**GPD1, Glycerol-3-phosphate dehydrogenase, Sus scrofa [A0A286ZI55]**

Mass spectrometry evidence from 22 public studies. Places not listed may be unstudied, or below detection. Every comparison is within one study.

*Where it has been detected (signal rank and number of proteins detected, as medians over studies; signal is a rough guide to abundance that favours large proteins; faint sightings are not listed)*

skeletal muscle — rank 45 of 1900 (2 studies, 42 to 48)
fermented sausage (Sus scrofa with Lactococcus lactis) — rank 69 of 1900 (1 study)
kidney — rank 100 of 3300 (1 study)
skeletal muscle — rank 66 of 780 (1 study)
liver — rank 250 of 3700 (2 studies, 250 to 260)
longissimus dorsi muscle — rank 310 of 5100 (1 study)
breast — rank 200 of 2200 (1 study)
vocal fold — rank 220 of 1600 (1 study)
caudate nucleus — rank 760 of 5100 (1 study)
cerebrospinal fluid — rank 410 of 740 (1 study)
left ventricle — rank 1100 of 5000 (1 study)
cerebral cortex — rank 1000 of 4600 (1 study)
heart left ventricle — rank 750 of 2400 (2 studies, 590 to 920)
right ventricle — rank 1200 of 5000 (1 study)
jejunum — rank 600 of 1300 (1 study)
heart — rank 680 of 1400 (1 study)
right atrium — rank 1500 of 5200 (1 study)
heart — rank 1200 of 2400 (1 study)
distal colon — rank 2000 of 3200 (1 study)
lung — rank 2900 of 6100 (1 study)
pancreas — rank 2900 of 6500 (2 studies, 2900 to 3000)
left atrium — rank 2900 of 5200 (1 study)

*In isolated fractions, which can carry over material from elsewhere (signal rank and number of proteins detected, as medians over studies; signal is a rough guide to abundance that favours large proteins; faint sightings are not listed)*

kidney, cytosol — rank 47 of 1600 (1 study)
liver, cytosol — rank 89 of 1300 (1 study)
liver, microsomes — rank 350 of 1800 (1 study)
liver, microsomes — rank 440 of 1600 (1 study)

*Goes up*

longissimus dorsi muscle of large-body Lijiang pigs; 6 months vs 0 months old, large-body Lijiang pigs: 27x (n=3)
longissimus dorsi muscle of small-body Lijiang pigs; 6 months vs 0 months old, small-body Lijiang pigs: 12x (n=3)

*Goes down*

jejunum of 7-day-old piglets; PEDV infection vs uninfected control: 6.6x (n=7)
skeletal muscle (tibialis cranialis) of 3.5-month-old pigs; Duchenne muscular dystrophy model (DMD exon 52 deletion) vs wild type: 2.2x (n=3)